== CHLRE_16g665450v5 – MIR domain-containing protein in Chlamydomonas reinhardtii ==

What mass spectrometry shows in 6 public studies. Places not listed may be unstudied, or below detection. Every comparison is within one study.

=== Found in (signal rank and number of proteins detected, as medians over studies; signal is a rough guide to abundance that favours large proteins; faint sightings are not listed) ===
cultured cells [#1900 of 5300 (3 studies, 1300 to 5900)]

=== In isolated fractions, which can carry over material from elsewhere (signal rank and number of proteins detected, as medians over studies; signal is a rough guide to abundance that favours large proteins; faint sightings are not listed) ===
cultured cells, cilia [#14 of 820 (1 study)]
cultured cells, extracellular vesicles [#66 of 1400 (1 study)]
cilia [#120 of 1100 (1 study)]